# SCLY (Aminotran_5 domain-containing protein) in Gallus gallus [E1BZJ9]

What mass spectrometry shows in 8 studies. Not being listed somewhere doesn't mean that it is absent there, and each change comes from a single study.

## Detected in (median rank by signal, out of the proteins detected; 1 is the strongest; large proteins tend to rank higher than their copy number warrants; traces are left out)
* chondrogenic micromass culture — rank 1200 of 5900 (1 study)
* DT40 cells — rank 1400 of 5100 (2 studies, 1000 to 1800)
* bursa of Fabricius (Gallus gallus with Reticuloendotheliosis virus) — rank 1600 of 5600 (1 study)
* liver — rank 2400 of 5300 (1 study)
* midbrain — rank 3200 of 5800 (1 study)
* brain — rank 4300 of 6300 (1 study)

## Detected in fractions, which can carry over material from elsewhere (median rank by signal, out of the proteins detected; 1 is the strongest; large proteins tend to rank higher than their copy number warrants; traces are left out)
* DT40 cells, chromatin — rank 1300 of 5700 (1 study)

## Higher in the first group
* day 15 vs day 1 of chondrogenic culture [chondrogenic micromass cultures from chicken embryonic limb bud chondroprogenitor cells]: 1.8× (n=3)
* day 6 vs day 1 of chondrogenic culture [chondrogenic micromass cultures from chicken embryonic limb bud chondroprogenitor cells]: 1.9× (n=3)

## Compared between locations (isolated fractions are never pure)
* migrasomes (collagen) vs cell body [Gallus gallus embryo cells]: 1.4× lower (n=3)
* migrasomes (trypsin) vs cell body [Gallus gallus embryo cells]: 1.6× lower (n=2)